== Zea mays Tubulin alpha-3 chain (TUBA3) ==

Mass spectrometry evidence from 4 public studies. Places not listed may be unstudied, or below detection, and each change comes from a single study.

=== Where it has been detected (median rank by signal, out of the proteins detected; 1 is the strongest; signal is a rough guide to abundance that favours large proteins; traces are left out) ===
embryo  rank 250 of 1700 (1 study)
root (Zea mays with Herbaspirillum seropedicae)  rank 210 of 1000 (1 study)
root  rank 1300 of 3700 (2 studies, 1100 to 1500)

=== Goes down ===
callus induced in culture from immature zygotic embryos of maize Tuxpeño VS-535 vs immature zygotic embryos of maize Tuxpeño VS-535 | callus induced from immature embryo (one month) vs immature embryo | 5.8× (n=3)
callus induced in culture from mature zygotic embryos of maize Tuxpeño VS-535 vs mature zygotic embryos of maize Tuxpeño VS-535 | callus induced from mature embryo (one month) vs mature embryo | 2.9× (n=3)
roots of greenhouse-grown maize plants inoculated with Andropogon virginicus soil rhizobiota | drought (40% field capacity) vs ambient moisture (80% field capacity), both with autoclaved inoculum | 2× (n=3)